== CUTA – Protein CutA, Bos taurus [P69678] ==

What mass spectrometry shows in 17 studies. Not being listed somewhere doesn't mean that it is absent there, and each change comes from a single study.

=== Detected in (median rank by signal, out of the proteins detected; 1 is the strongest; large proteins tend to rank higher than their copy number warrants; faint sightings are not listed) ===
vitreous humor | #130 of 1200 (1 study)
granulosa cells | #440 of 4100 (1 study)
skeletal muscle | #250 of 940 (1 study)
testis | #540 of 4400 (1 study)
milk (Bos mutus with Bos taurus) | #260 of 410 (1 study)
sperm | #560 of 1600 (2 studies, 510 to 600)
anterior pituitary | #1200 of 3800 (1 study)
kidney | #1600 of 5200 (1 study)
submandibular gland | #1200 of 3100 (1 study)
endometrial epithelial cells | #1000 of 1700 (1 study)
corpus luteum | #1200 of 1700 (1 study)
arcuate nucleus | #2100 of 4300 (1 study)
rumen epithelium | #1800 of 3000 (1 study)
MDBK cells (Bos taurus with Caprine alphaherpesvirus 1) | #1800 of 3100 (1 study)
MDBK cells | #1900 of 3100 (1 study)

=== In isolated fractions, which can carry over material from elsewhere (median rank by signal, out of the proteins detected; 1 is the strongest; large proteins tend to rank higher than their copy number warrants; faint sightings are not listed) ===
oviduct, decellularized extracellular matrix | #200 of 2500 (1 study)
ovarian cortex, decellularized extracellular matrix | #200 of 1900 (1 study)
ovarian medulla, decellularized extracellular matrix | #230 of 2200 (1 study)
heart, mitochondria | #290 of 3500 (1 study)
endometrium, decellularized extracellular matrix | #240 of 1900 (1 study)
vitreous humor, extracellular vesicles | #240 of 970 (1 study)
seminal plasma, extracellular vesicles | #460 of 1800 (1 study)